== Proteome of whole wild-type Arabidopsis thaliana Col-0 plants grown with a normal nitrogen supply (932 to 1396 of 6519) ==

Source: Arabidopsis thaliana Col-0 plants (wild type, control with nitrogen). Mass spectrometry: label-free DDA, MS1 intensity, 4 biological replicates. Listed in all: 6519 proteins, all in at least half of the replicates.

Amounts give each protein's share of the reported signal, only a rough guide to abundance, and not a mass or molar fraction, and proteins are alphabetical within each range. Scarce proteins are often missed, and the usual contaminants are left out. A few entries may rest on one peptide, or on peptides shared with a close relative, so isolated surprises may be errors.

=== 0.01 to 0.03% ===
gene_name	name
AARE	Acylamino-acid-releasing enzyme
ABCF1	ABC transporter F family member 1
ABCI6	ABC transporter I family member 6, chloroplastic
ACLA-1	ATP-citrate synthase alpha chain protein 1
AER	NADPH-dependent oxidoreductase 2-alkenal reductase
AGP31	Non-classical arabinogalactan protein 31
AHA1	ATPase 1, plasma membrane-type
AHB2	Anaerobic nitrite reductase AHB2
AIG2B	Protein AIG2 B
AKHSDH2	Bifunctional aspartokinase/homoserine dehydrogenase 2, chloroplastic
AKR2B	Ankyrin repeat domain-containing protein 2B
AKR4C8	Aldo-keto reductase family 4 member C8
ALDH6B2	Methylmalonate-semialdehyde dehydrogenase [acylating], mitochondrial
ALEU	Thiol protease aleurain
ALPHA-ADR	AP-2 complex subunit alpha-1
AMY3	Alpha-amylase 3, chloroplastic
AOC4	Allene oxide cyclase 4, chloroplastic
AP4M	AP-4 complex subunit mu
APS4	ATP sulfurylase 4, chloroplastic
ARGAH2	Arginase 2, chloroplastic/mitochondrial
ASA1	Anthranilate synthase alpha subunit 1, chloroplastic
ASD1	Alpha-L-arabinofuranosidase 1
ASE2	Amidophosphoribosyltransferase 2, chloroplastic
ASNAP2	Alpha-soluble NSF attachment protein 2
At1g01800	NAD(P)-binding Rossmann-fold superfamily protein
At1g02080	Uncharacterized protein At1g02080
At1g02150	Pentatricopeptide repeat-containing protein At1g02150
AT1G03230.1	secreted aspartic protease 1
At1g07660	Histone H4
At1g07750	AT1G07750 protein
At1g08110	Lactoylglutathione lyase
At1g14960	(thale cress) hypothetical protein
AT1G15140.1	FERREDOXIN-NADP(+) OXIDOREDUCTASE -LIKE
At1g17220	Translation initiation factor IF-2, chloroplastic
At1g22410	Phospho-2-dehydro-3-deoxyheptonate aldolase
At1g23100	Protein groES
At1g23130	At1g23130/T26J12_10
At1g24050	At1g24050/T23E23_11
At1g27090	(thale cress) hypothetical protein
AT1G29310.1	
At1g30630	Coatomer subunit epsilon-1
AT1G45201.3	ARABIDOPSIS THALIANA TRIACYLGLYCEROL LIPASE-LIKE 1, triacylglycerol lipase-like 1
At1g55890	Small ribosomal subunit protein mS78 (rPPR3a)
AT1G56050.1	
At1g62640	Beta-ketoacyl-[acyl-carrier-protein] synthase III, chloroplastic
At1g62780	Dimethylallyl, adenosine tRNA methylthiotransferase
At1g63660	GMP synthase [glutamine-hydrolyzing]
At1g73230	Nascent polypeptide-associated complex subunit beta
At1g76010	Uncharacterized protein At1g76010
At1g76140	Prolyl endopeptidase
At1g80480	plastid transcriptionally active 17
At2g05830	Methylthioribose-1-phosphate isomerase
At2g20360	NADH dehydrogenase [ubiquinone] 1 alpha subcomplex subunit 9, mitochondrial
At2g20760	Clathrin light chain 1
At2g21620	RESPONSIVE TO DESICCATION 2
At2g27680	At2g27680/F15K20.22
At2g28720	Histone H2B.3
At2g30620	Histone H1.2
At2g35010	Thioredoxin O1, mitochondrial
At2g35410	Putative chloroplast RNA binding protein
At2g36580	Pyruvate kinase
At2g39080	EMBRYO DEFECTIVE 2799
At2g44310	(thale cress) hypothetical protein
At2g44640	Expressed protein
At2g45990	Ribosomal RNA small subunit methyltransferase G
At3g04600	Tryptophan--tRNA ligase, cytoplasmic
At3g12050	Uncharacterized protein At3g12050
At3g12260	NADH dehydrogenase [ubiquinone] 1 alpha subcomplex subunit 6
AT3G14900.1	EMBRYO DEFECTIVE 3120
At3g17770	At3g17770
At3g17940	Aldose 1-epimerase
At3g18790	(thale cress) hypothetical protein
At3g18860	Transducin family protein / WD-40 repeat family protein
AT3G19830.4	
At3g20820	Leucine-rich repeat-containing N-terminal plant-type domain-containing protein
At3g22850	(thale cress) hypothetical protein
At3g26720	Alpha-mannosidase At3g26720
At3g47590	Alpha/beta-Hydrolases superfamily protein
At3g49470	Nascent polypeptide-associated complex subunit alpha-like protein 2
AT3G52500.1	
At3g53560	Uncharacterized protein
AT3G53750.1	actin 3
At3g54440	beta-galactosidase
At3g57050	Cystathionine beta-lyase, chloroplastic
At3g57890	TBCC domain-containing protein 1
At3g62010	Metal ion-binding protein
At3g63540	Thylakoid lumenal 19 kDa protein, chloroplastic
At4g02580	NADH dehydrogenase [ubiquinone] flavoprotein 2, mitochondrial
At4g13360	3-hydroxyisobutyryl-CoA hydrolase-like protein 3, mitochondrial
At4g17830	Acetylornithine deacetylase
At4g18440	Adenylosuccinate lyase
At4g18810	NAD(P)-binding Rossmann-fold superfamily protein
At4g20440	small nuclear ribonucleoprotein associated protein B
At4g21580	Enoyl reductase (ER) domain-containing protein
At4g27585	stomatin-like protein 1
At4g28440	Uncharacterized protein At4g28440
At4g29120	Probable 3-hydroxyisobutyrate dehydrogenase-like 1, mitochondrial
At4g29680	Alkaline-phosphatase-like family protein
At4g36195	Prolyl carboxypeptidase like protein
At4g37300	maternal effect embryo arrest 59
At4g39280	Phenylalanine--tRNA ligase alpha subunit, cytoplasmic
At5g03100	F-box protein At5g03100
At5g06110	ZUOTIN-RELATED FACTOR 1b, gonidialess A/Zuotin related factor A2, gonidialess A/Zuotin related factor A1
AT5G08540.1	
At5g11770	NADH dehydrogenase [ubiquinone] iron-sulfur protein 7, mitochondrial
At5g13980	Probable alpha-mannosidase At5g13980
AT5G14030.1	
At5g14240	Uncharacterized protein At5g14240
At5g14260	Uncharacterized protein At5g14260
At5g14910	AT5g14910/F2G14_30
AT5G17070.1	
At5g17530	phosphoglucomutase (alpha-D-glucose-1,6-bisphosphate-dependent)
At5g19860	Uncharacterized protein
At5g22580	Stress-response A/B barrel domain-containing protein At5g22580
At5g24260	At5g24260
At5g24490	30S ribosomal protein
At5g36230	ARM repeat superfamily protein
AT5G38530.1	tryptophan synthase beta type 2
At5g38830	Cysteine--tRNA ligase 2, cytoplasmic
At5g44320	Eukaryotic translation initiation factor 3 subunit D
At5g44720	(thale cress) hypothetical protein
At5g53850	Probable bifunctional methylthioribulose-1-phosphate dehydratase/enolase-phosphatase E1
At5g57330	glucose-6-phosphate 1-epimerase
At5g58490	NAD-dependent epimerase/dehydratase domain-containing protein
At5g59250	D-xylose-proton symporter-like 3, chloroplastic
AT5G63620.1	hexenal response 2
At5g64460	Phosphoglycerate mutase-like protein 1
At5g66420	AT5g66420/K1F13_7
At5g66530	glucose-6-phosphate 1-epimerase
ATJ3	Chaperone protein dnaJ 3
ATP4	ATP synthase protein MI25
atpE	ATP synthase epsilon chain, chloroplastic
atpF	ATP synthase subunit b, chloroplastic
ATS1	Glycerol-3-phosphate acyltransferase, chloroplastic
AXS2	UDP-D-apiose/UDP-D-xylose synthase 2
B''BETA	Serine/threonine protein phosphatase 2A regulatory subunit B''beta
BAG7	BAG family molecular chaperone regulator 7
BCAT4	Methionine aminotransferase BCAT4
BCCP1	Biotin carboxyl carrier protein of acetyl-CoA carboxylase 1, chloroplastic
BCCP2	Biotin carboxyl carrier protein of acetyl-CoA carboxylase 2, chloroplastic
BFRUCT4	Acid beta-fructofuranosidase 4, vacuolar
BGAL1	Beta-galactosidase 1
BIG	Auxin transport protein BIG
BON2	Protein BONZAI 2
BRR2A	DExH-box ATP-dependent RNA helicase DExH12
BSL1	Serine/threonine-protein phosphatase BSL1
BTF3	Basic transcription factor 3
CAD5	Cinnamyl alcohol dehydrogenase 5
CAD7	Cinnamyl alcohol dehydrogenase 7
CAND1	Cullin-associated NEDD8-dissociated protein 1
CAO	Signal recognition particle 43 kDa protein, chloroplastic
CBBY	CBBY-like protein
CBF5	H/ACA ribonucleoprotein complex subunit 4
CCaP2	Cytosolic calcium-binding protein 2
CCS	Copper chaperone for superoxide dismutase, chloroplastic/cytosolic
CEQORH	Chloroplast envelope quinone oxidoreductase homolog
CER2	Protein ECERIFERUM 2
CHI-B	Basic endochitinase B
CHLM	Magnesium protoporphyrin IX methyltransferase, chloroplastic
CID10	Polyadenylate-binding protein-interacting protein 10
CIP1	COP1-interactive protein 1
CLC2	Clathrin light chain 2
CLMP1	Protein CLMP1
CLO	110 kDa U5 small nuclear ribonucleoprotein component CLO
clpP1	Chloroplastic ATP-dependent Clp protease proteolytic subunit 1
CLPP3	ATP-dependent Clp protease proteolytic subunit 3, chloroplastic
CLPR1	ATP-dependent Clp protease proteolytic subunit-related protein 1, chloroplastic
CLPR2	ATP-dependent Clp protease proteolytic subunit-related protein 2, chloroplastic
CLPR4	ATP-dependent Clp protease proteolytic subunit-related protein 4, chloroplastic
CLPT2	ATP-dependent Clp protease ATP-binding subunit CLPT2, chloroplastic
CPK3	Calcium-dependent protein kinase 3
CPN60B3	Chaperonin 60 subunit beta 3, chloroplastic
CRD1	Magnesium-protoporphyrin IX monomethyl ester [oxidative] cyclase, chloroplastic
CSP2	Cold shock protein 2
CSY3	Citrate synthase 3, peroxisomal
CURT1A	Protein CURVATURE THYLAKOID 1A, chloroplastic
CWINV1	Beta-fructofuranosidase, insoluble isoenzyme CWINV1
CYCLASE1	Cyclase-like protein 1
CYFBP	Fructose-1,6-bisphosphatase, cytosolic
CYOP	Probable cytosolic oligopeptidase A
CYP20-1	Peptidyl-prolyl cis-trans isomerase CYP20-1
CYP38	Peptidyl-prolyl cis-trans isomerase CYP38, chloroplastic
CYT1	Mannose-1-phosphate guanylyltransferase 1
DAAT	D-amino-acid transaminase, chloroplastic
DAPB2	4-hydroxy-tetrahydrodipicolinate reductase 2, chloroplastic
DCD	Bifunctional D-cysteine desulfhydrase/1-aminocyclopropane-1-carboxylate deaminase, mitochondrial
DEGP2	Protease Do-like 2, chloroplastic
DEK3	DEK domain-containing chromatin-associated protein 3
DHS1	Phospho-2-dehydro-3-deoxyheptonate aldolase 1, chloroplastic
DHS2	Phospho-2-dehydro-3-deoxyheptonate aldolase 2, chloroplastic
DIT1	Dicarboxylate transporter 1, chloroplastic
DJ1B	Protein DJ-1 homolog B
DJ1E	DJ-1 protein homolog E
DRP2A	Dynamin-2A
DSP4	Phosphoglucan phosphatase DSP4, chloroplastic
EBM	Mannosylglycoprotein endo-beta-mannosidase
ECR1	NEDD8-activating enzyme E1 catalytic subunit
EDD1	Glycine--tRNA ligase, chloroplastic/mitochondrial 2
EIF(ISO)4E	Eukaryotic translation initiation factor isoform 4E
EIF4A3	Eukaryotic initiation factor 4A-III homolog
EMB2247	Valine--tRNA ligase, chloroplastic/mitochondrial 2
EMB86	Alanine--tRNA ligase, chloroplastic/mitochondrial
ERD10	Dehydrin ERD10
FER3	Ferritin-3, chloroplastic
FKBP16-3	Peptidyl-prolyl cis-trans isomerase FKBP16-3, chloroplastic
FLA2	Fasciclin-like arabinogalactan protein 2
FOLD4	Bifunctional protein FolD 4, chloroplastic
FTSZ1	Cell division protein FtsZ homolog 1, chloroplastic
FTSZ2-1	Cell division protein FtsZ homolog 2-1, chloroplastic
G6PD5	Glucose-6-phosphate 1-dehydrogenase 5, cytoplasmic
GAMMACAL1	Gamma carbonic anhydrase-like 1, mitochondrial
GDPDL3	Glycerophosphodiester phosphodiesterase GDPDL3
GDPDL4	Glycerophosphodiester phosphodiesterase GDPDL4
GER2	Putative GDP-L-fucose synthase 2
GLB1	Nitrogen regulatory protein P-II homolog
GLN1-1	Glutamine synthetase cytosolic isozyme 1-1
GNAT8	GCN5-related N-acetyltransferase 8
GPX1	Phospholipid hydroperoxide glutathione peroxidase 1, chloroplastic
GPX6	Probable phospholipid hydroperoxide glutathione peroxidase 6, mitochondrial
GRXS15	Monothiol glutaredoxin-S15, mitochondrial
GRXS16	Bifunctional monothiol glutaredoxin-S16, chloroplastic
GSA1	Glutamate-1-semialdehyde 2,1-aminomutase 1, chloroplastic
GSDA	Guanosine deaminase
GSL-OH	Probable 2-oxoacid dependent dioxygenase
GSTF6	Glutathione S-transferase F6
GSTU13	Glutathione S-transferase U13
GSTU27	Glutathione S-transferase U27
GSTZ1	Glutathione S-transferase Z1
GWD1	Alpha-glucan water dikinase 1, chloroplastic
HDT2	Histone deacetylase HDT2
HDT3	Histone deacetylase HDT3
HEL	Hevein-like preproprotein
HEME1	Uroporphyrinogen decarboxylase 1, chloroplastic
HEXO1	Beta-hexosaminidase 1
HINT1	Adenylylsulfatase HINT1
HIR3	Hypersensitive-induced response protein 3
HIRD11	Dehydrin HIRD11
HISN1A	ATP phosphoribosyltransferase 1, chloroplastic
HMGS	Hydroxymethylglutaryl-CoA synthase
HO1	Heme oxygenase 1, chloroplastic
HOP1	Hsp70-Hsp90 organizing protein 1
HPD	4-hydroxyphenylpyruvate dioxygenase
HSBP	Heat shock factor-binding protein
HSK	Homoserine kinase
HSP70-16	Heat shock 70 kDa protein 16
HSP70-17	Heat shock 70 kDa protein 17
HSP70-4	Heat shock 70 kDa protein 4
HXK1	Hexokinase-1
IGMT2	Indole glucosinolate O-methyltransferase 2
IGPS	Indole-3-glycerol phosphate synthase, chloroplastic
IMDH2	3-isopropylmalate dehydrogenase 2, chloroplastic
IMDH3	3-isopropylmalate dehydrogenase 3, chloroplastic
IMPA1	Importin subunit alpha-1
ISS1	Aromatic aminotransferase ISS1
JOX2	Jasmonate-induced oxygenase 2
KAS2	3-oxoacyl-[acyl-carrier-protein] synthase II, chloroplastic
KING1	SNF1-related protein kinase regulatory subunit gamma-1
KTI5	Kunitz trypsin inhibitor 5
LHCA2	Photosystem I chlorophyll a/b-binding protein 2, chloroplastic
LHCB2.4	Chlorophyll a-b binding protein 2.4, chloroplastic
LHCB3	Chlorophyll a-b binding protein 3, chloroplastic
LKHA4	Leucine aminopeptidase
LTA3	Dihydrolipoyllysine-residue acetyltransferase component 1 of pyruvate dehydrogenase complex, mitochondrial
LTP5	Non-specific lipid-transfer protein 5
MAM1	Methylthioalkylmalate synthase 1, chloroplastic
MAM3	Methylthioalkylmalate synthase 3, chloroplastic
MCCA	Methylcrotonoyl-CoA carboxylase subunit alpha, mitochondrial
MDAR3	Monodehydroascorbate reductase 3
MDH2	Malate dehydrogenase 2, cytoplasmic
MES2	Methylesterase 2
Mge2	GrpE protein homolog 2, mitochondrial
MRF1	MA3 DOMAIN-CONTAINING TRANSLATION REGULATORY FACTOR 1
MRF3	MA3 DOMAIN-CONTAINING TRANSLATION REGULATORY FACTOR 3
MSR4	Peptide methionine sulfoxide reductase A4, chloroplastic
MVD1	Diphosphomevalonate decarboxylase MVD1, peroxisomal
NAD-ME1	NAD-dependent malic enzyme 1, mitochondrial
NAGK	Acetylglutamate kinase, chloroplastic
NIFS1	Cysteine desulfurase, mitochondrial
NLP3	Omega-amidase, chloroplastic
NOP5-2	Probable nucleolar protein 5-2
NQR	NADPH:quinone oxidoreductase
NRP1	NAP1-related protein 1
NSF	Vesicle-fusing ATPase
NTF2	Nuclear transport factor 2
NTF2A	Nuclear transport factor 2A
NTRC	NADPH-dependent thioredoxin reductase 3
OMR1	Threonine dehydratase biosynthetic, chloroplastic
OST48	Dolichyl-diphosphooligosaccharide--protein glycosyltransferase 48 kDa subunit
OVA2	Isoleucine--tRNA ligase, chloroplastic/mitochondrial
OVA3	Glutamate--tRNA ligase, chloroplastic/mitochondrial
OVA6	Proline--tRNA ligase, chloroplastic/mitochondrial
OVA9	Glutamine--tRNA ligase, cytoplasmic
PAA1	Proteasome subunit alpha type-6-A
PATL3	Patellin-3
PATL4	Patellin-4
PBB1	Proteasome subunit beta type-7-A
PBC1	Proteasome subunit beta type-3-A
PDC2	Pyruvate decarboxylase 2
PDH-E1 BETA	Pyruvate dehydrogenase E1 component subunit beta-2, chloroplastic
PDIL2-3	Protein disulfide-isomerase 2-3
PER12	Peroxidase 12
PER37	Peroxidase 37
PER39	Peroxidase 39
PES	Pescadillo homolog
petC	Cytochrome b6-f complex iron-sulfur subunit, chloroplastic
petD	Cytochrome b6-f complex subunit 4
PFK5	ATP-dependent 6-phosphofructokinase 5, chloroplastic
PFP-ALPHA2	Pyrophosphate--fructose 6-phosphate 1-phosphotransferase subunit alpha 2
PHB2	Prohibitin-2, mitochondrial
PHOS32	Universal stress protein PHOS32
PHS2	Alpha-glucan phosphorylase 2, cytosolic
PIP	Proline iminopeptidase
PIP1-3	Aquaporin PIP1-3
PLAT1	PLAT domain-containing protein 1
PNSL5	Photosynthetic NDH subunit of lumenal location 5, chloroplastic
PP2A4	Serine/threonine-protein phosphatase PP2A-4 catalytic subunit
PP2AA2	Serine/threonine-protein phosphatase 2A 65 kDa regulatory subunit A beta isoform
PPA1	Soluble inorganic pyrophosphatase 1
PPDK	Pyruvate, phosphate dikinase 1, chloroplastic
PRP39-1	Pre-mRNA-processing factor 39-1
PRP8A	Pre-mRNA-processing-splicing factor 8A
psaA	Photosystem I P700 chlorophyll a apoprotein A1
psaC	Photosystem I iron-sulfur center
PSAG	Photosystem I reaction center subunit V, chloroplastic
PSAT2	Phosphoserine aminotransferase 2, chloroplastic
psbA	Photosystem II protein D1
psbC	Photosystem II CP43 reaction center protein
PSBS	Photosystem II 22 kDa protein, chloroplastic
PSL5	Probable glucan 1,3-alpha-glucosidase
PUB1	Probable ubiquitin conjugation factor E4
PUR2	Phosphoribosylamine--glycine ligase, chloroplastic
PUR5	Phosphoribosylformylglycinamidine cyclo-ligase, chloroplastic
PUR7	Phosphoribosylaminoimidazole-succinocarboxamide synthase, chloroplastic
PURA1	Transcription factor Pur-alpha 1
PYR4	Dihydroorotase, mitochondrial
RABA1B	Ras-related protein RABA1b
RABB1C	Ras-related protein RABB1c
RABC1	Ras-related protein RABC1
RABE1C	Ras-related protein RABE1c
RAD23D	Ubiquitin receptor RAD23d
RAF1.1	Rubisco accumulation factor 1.1, chloroplastic
RAF1.2	Rubisco accumulation factor 1.2, chloroplastic
RANBP1A	Ran-binding protein 1 homolog a
RBOHJ	Putative respiratory burst oxidase homolog protein J
RBP45B	Polyadenylate-binding protein RBP45B
RBP45C	Polyadenylate-binding protein RBP45C
RCCR	Red chlorophyll catabolite reductase, chloroplastic
RD21A	Cysteine proteinase RD21A
RD21B	Probable cysteine protease RD21B
RH11	DEAD-box ATP-dependent RNA helicase 11
RH38	DEAD-box ATP-dependent RNA helicase 38
RPL14A	Large ribosomal subunit protein eL14z
RPL17	Large ribosomal subunit protein bL17c
RPL18	Large ribosomal subunit protein uL18c
RPL18AC	Large ribosomal subunit protein eL20x
RPL18B	Large ribosomal subunit protein eL18y
RPL19A	Large ribosomal subunit protein eL19x
RPL22C	Large ribosomal subunit protein eL22y
RPL24B	Large ribosomal subunit protein eL24y
RPL27	Large ribosomal subunit protein bL27c
RPL27C	Large ribosomal subunit protein eL27x
RPL29	Large ribosomal subunit protein uL29c
RPL30B	Large ribosomal subunit protein eL30y
RPL31	Large ribosomal subunit protein bL31c
RPL32B	Large ribosomal subunit protein eL32y
RPL37A	Large ribosomal subunit protein eL37z
RPL7D	Large ribosomal subunit protein uL30w
RPN10	26S proteasome non-ATPase regulatory subunit 4 homolog
RPN2	Dolichyl-diphosphooligosaccharide--protein glycosyltransferase subunit 2
RPN9A	26S proteasome non-ATPase regulatory subunit 13 homolog A
RPS10B	Small ribosomal subunit protein eS10y
rps11	Small ribosomal subunit protein uS11c
RPS11C	Small ribosomal subunit protein uS17x
RPS14B	Small ribosomal subunit protein uS11y
rps15	Small ribosomal subunit protein uS15c
RPS15AD	Small ribosomal subunit protein uS8x
RPS17	Small ribosomal subunit protein uS17c
rps18	Small ribosomal subunit protein bS18c
RPS25B	Small ribosomal subunit protein eS25y
RPS27D	Small ribosomal subunit protein eS27w
RPS28C	Small ribosomal subunit protein eS28x
RPS6A	Small ribosomal subunit protein eS6z
RPS9	Small ribosomal subunit protein uS9c
S-ACP-DES5	Stearoyl-[acyl-carrier-protein] 9-desaturase 5, chloroplastic
SAHH2	Adenosylhomocysteinase 2
SBT1.7	Subtilisin-like protease SBT1.7
SCP2	Sterol carrier protein 2
SDH2-1	Succinate dehydrogenase [ubiquinone] iron-sulfur subunit 1, mitochondrial
SEC10a	Exocyst complex component SEC10a
SEC13B	Protein transport protein SEC13 homolog B
SEC23F	Protein transport protein SEC23 F
SEC24A	Protein transport protein SEC24 A
SGT1B	Protein SGT1 homolog B
SKP1A	SKP1-like protein 1A
SOT12	Cytosolic sulfotransferase 12
SOT16	Cytosolic sulfotransferase 16
SPDSYN2	Spermidine synthase 2
SPP2	Probable sucrose-phosphatase 2
SPS1	Sucrose-phosphate synthase 1
SPS2	Probable sucrose-phosphate synthase 2
SQD1	UDP-sulfoquinovose synthase, chloroplastic
SR34A	Serine/arginine-rich splicing factor SR34A
STR16	Thiosulfate sulfurtransferase 16, chloroplastic
SUFE1	SufE-like protein 1, chloroplastic/mitochondrial
SUMO2	Small ubiquitin-related modifier 2
SVR3	Putative elongation factor TypA-like SVR3, chloroplastic
TAT	Tyrosine aminotransferase
TH1	Thiamine biosynthetic bifunctional enzyme TH1, chloroplastic
TH2	Bifunctional TH2 protein, mitochondrial
THF1	Protein THYLAKOID FORMATION 1, chloroplastic
TIF3K1	Eukaryotic translation initiation factor 3 subunit K
TIF4A-2	Eukaryotic initiation factor 4A-2
TIF4A-3	Eukaryotic initiation factor 4A-3
TIM	Triosephosphate isomerase, chloroplastic
TIM9	Mitochondrial import inner membrane translocase subunit TIM9
TIP1-1	Aquaporin TIP1-1
TKL-2	Transketolase-2, chloroplastic
TL17	Thylakoid lumenal 17.4 kDa protein, chloroplastic
TOC159	Translocase of chloroplast 159, chloroplastic
TOC75-3	Protein TOC75-3, chloroplastic
TOPP2	Serine/threonine-protein phosphatase PP1 isozyme 2
TPL	Protein TOPLESS
TPT	Triose phosphate/phosphate translocator TPT, chloroplastic
TS2	Threonine synthase 2, chloroplastic
TSA1	Tryptophan synthase alpha chain, chloroplastic
UBC36	Ubiquitin-conjugating enzyme E2 36
UBC9	SUMO-conjugating enzyme UBC9
UBP14	Ubiquitin carboxyl-terminal hydrolase 14
UBP6	Ubiquitin carboxyl-terminal hydrolase 6
UEV1C	Ubiquitin-conjugating enzyme E2 variant 1C
UGD4	UDP-glucose 6-dehydrogenase 4
UGP1	UTP--glucose-1-phosphate uridylyltransferase 1
UGT74B1	UDP-glycosyltransferase 74B1
UGT74C1	UDP-glycosyltransferase 74C1
UGT74D1	UDP-glycosyltransferase 74D1
UGT75D1	UDP-glycosyltransferase 75D1
UGT88A1	UDP-glycosyltransferase 88A1
UVR8	Ultraviolet-B receptor UVR8
VAMP714	Vesicle-associated membrane protein 714
VAR3	Zinc finger protein VAR3, chloroplastic
VCS	Enhancer of mRNA-decapping protein 4
VHA-a3	V-type proton ATPase subunit a3
VHA-D	V-type proton ATPase subunit D
VHA-d1	V-type proton ATPase subunit d1
VIK	Serine/threonine-protein kinase VIK
VIPP1	Membrane-associated protein VIPP1, chloroplastic
VLN4	Villin-4
VPS26A	Vacuolar protein sorting-associated protein 26A
VPS35C	Vacuolar protein sorting-associated protein 35C
WDR12	Ribosome biogenesis protein WDR12 homolog
XK2	Xylulose kinase 2
XPO1	Protein EXPORTIN 1A
XPO1B	Protein EXPORTIN 1B
ZDS1	Zeta-carotene desaturase, chloroplastic/chromoplastic

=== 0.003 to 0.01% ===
gene	protein
ARA1	L-arabinokinase
At2g47640	Small nuclear ribonucleoprotein Sm D2
At5g45510	Probable disease resistance protein At5g45510
CSN4	COP9 signalosome complex subunit 4
FLA13	Fasciclin-like arabinogalactan protein 13
HSP90-2	Heat shock protein 90-2
PUMP1	Mitochondrial uncoupling protein 1
RHM2	Trifunctional UDP-glucose 4,6-dehydratase/UDP-4-keto-6-deoxy-D-glucose 3,5-epimerase/UDP-4-keto-L-rhamnose-reductase RHM2
SBE2.2	1,4-alpha-glucan-branching enzyme 2-2, chloroplastic/amyloplastic
SBT1.8	Subtilisin-like protease SBT1.8
TL29	Thylakoid lumenal 29 kDa protein, chloroplastic